Title: Caenorhabditis elegans CELE_T20B5.2, Uncharacterized protein

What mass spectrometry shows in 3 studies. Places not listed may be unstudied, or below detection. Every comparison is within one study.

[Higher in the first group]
* whole L1 larvae of Caenorhabditis elegans (wild type N2) | UV-B (60 mJ/cm2, 6 h) vs mock treatment | 1.7× (n=5)
* whole L1 larvae of Caenorhabditis elegans lin-52(n771) mutants | UV-B (60 mJ/cm2, 6 h) vs mock treatment | 1.7× (n=5)
* whole 4-day-old adult Caenorhabditis elegans EG1285 unc-47p::GFP GABAergic reporter worms | 200 µg/mL silica nanoparticles vs water mock control | 2.6× (n=6)

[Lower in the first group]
* insoluble protein aggregates from Caenorhabditis elegans | day 6 vs day 0, wild type | quantified only in wt D0 (n=3)